**WHR1 (Winged helix repair factor 1), Homo sapiens**

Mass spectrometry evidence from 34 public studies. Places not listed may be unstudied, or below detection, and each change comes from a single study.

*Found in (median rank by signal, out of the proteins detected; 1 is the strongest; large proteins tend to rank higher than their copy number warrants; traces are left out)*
* iPSC-derived midbrain progenitor cells	rank 3700 of 6700 (1 study)
* Flp-In T-REx 293 cells	rank 4200 of 8300 (1 study)
* NCI-H660 cells	rank 5100 of 9500 (1 study)
* HEK293T cells	rank 4800 of 7800 (5 studies, 4200 to 5600)
* OECM-1 cells	rank 4700 of 6700 (1 study)
* D283 Med cells	rank 5800 of 9600 (1 study)
* K562 cells	rank 5300 of 7700 (1 study)
* HEK293 cells	rank 5600 of 8200 (2 studies, 5100 to 6100)
* HMC3 cells	rank 5600 of 8200 (1 study)
* T-REx-293 cells	rank 5900 of 8900 (1 study)
* induced pluripotent stem cells	rank 5900 of 8800 (2 studies, 5300 to 6500)
* prostate cancer cells	rank 6700 of 9600 (1 study)
* MDA-MB-468 cells	rank 7200 of 11000 (1 study)
* Merkel cell carcinoma xenograft tumor (Homo sapiens with Mus musculus)	rank 7300 of 11000 (1 study)

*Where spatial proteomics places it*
* nucleus	U2OS cells, HEK293 cells
* Golgi apparatus, including endosome and lysosome (UniProt gives nucleus and cytoplasm)	NCI-H322 cells

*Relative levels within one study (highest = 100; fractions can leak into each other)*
* HCC1187 cells 100, HCC70 cells 84, LCC2 cells 81, HCC1954 cells 73, down to SK-BR-3 cells 45
* MDA-MB-468 cells 100, SUM185PE cells 67, HCC1937 cells 64, MDA-MB-453 cells 62, down to HCC2157 cells 39

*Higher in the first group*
* auxin-induced UPF1 depletion (12 h) vs DMSO [human HCT116 cells with auxin-inducible degron-tagged UPF1]: 2.1-fold (n=3)
* auxin-induced UPF1 depletion (15 h) vs DMSO [human HCT116 cells with auxin-inducible degron-tagged UPF1]: 2.1-fold (n=5)
* auxin-induced UPF1 depletion (18 h) vs DMSO [human HCT116 cells with auxin-inducible degron-tagged UPF1]: 2.1-fold (n=5)
* auxin-induced UPF1 depletion (24 h) vs DMSO [human HCT116 cells with auxin-inducible degron-tagged UPF1]: 3-fold (n=4)
* 8 uM Bortezomib (4 h) vs untreated, proliferative cells [human IMR90 lung fibroblasts]: 1.6-fold (n=4)
* 8 uM Bortezomib (4 h) vs untreated, senescent cells [human IMR90 lung fibroblasts]: 1.7-fold (n=4)
* day 7 of neuronal induction vs undifferentiated iPSCs [human iPSC-derived cells carrying doxycycline-inducible NGN2, cultured feeder-free]: 1.9-fold (n=3)
* day 14 of neuronal induction vs undifferentiated iPSCs [human iPSC-derived cells carrying doxycycline-inducible NGN2, cultured feeder-free]: 2-fold (n=3)
* large cell neuroendocrine carcinoma vs adenocarcinoma [early-stage non-small cell lung cancer tumours]: 2-fold (n=10)
* long-term estrogen deprivation vs parental regular medium [human MCF7 breast cancer cells]: 2.3-fold (n=3)
* differentiated vs undifferentiated, wild type [human SH-SY5Y neuroblastoma cells]: 3.5-fold (n=3)

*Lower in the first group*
* CB039 (24 h) vs DMSO [human HCT-116 colon cancer cells]: 2.3-fold (n=4)
* day 7 of neuronal differentiation vs undifferentiated iPSCs [human KOLF2.1J iPSCs differentiated into neurons in culture]: 2-fold (n=5)
* day 10 of neuronal differentiation vs undifferentiated iPSCs [human KOLF2.1J iPSCs differentiated into neurons in culture]: 2.2-fold (n=5)
* day 14 of neuronal differentiation vs undifferentiated iPSCs [human KOLF2.1J iPSCs differentiated into neurons in culture]: 1.8-fold (n=5)
* day 21 of neuronal differentiation vs undifferentiated iPSCs [human KOLF2.1J iPSCs differentiated into neurons in culture]: 1.7-fold (n=5)
* day 28 of neuronal differentiation vs undifferentiated iPSCs [human KOLF2.1J iPSCs differentiated into neurons in culture]: 2.1-fold (n=5)
* erdafitinib-resistant vs parental [human JMSU1 bladder cancer cells]: 1.8-fold (n=3)
* compound T (48 h) vs DMSO [human PC3 cells]: 1.6-fold (n=3)
* 12 h after enzymatic dissociation vs undissociated monolayer [human induced pluripotent stem cell-derived retinal pigment epithelium monolayers]: 1.8-fold (n=3)
* 48 h after enzymatic dissociation vs undissociated monolayer [human induced pluripotent stem cell-derived retinal pigment epithelium monolayers]: 1.9-fold (n=3)
* reconditioning with whole blood vs decellularized [tissue-engineered human veins]: 1.6-fold (n=15)